Cytochrome c assembly protein (Fjoh_2951), Flavobacterium johnsoniae

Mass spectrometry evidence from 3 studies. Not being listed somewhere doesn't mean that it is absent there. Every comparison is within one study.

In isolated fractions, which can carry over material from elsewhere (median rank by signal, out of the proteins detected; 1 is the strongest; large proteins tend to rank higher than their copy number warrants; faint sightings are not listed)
• cultured cells, membranes: no. 110 of 1700 (2 studies, 31 to 200)
• cultured cells, soluble fraction: no. 270 of 2400 (1 study)
• cultured cells, outer membrane: no. 280 of 1800 (1 study)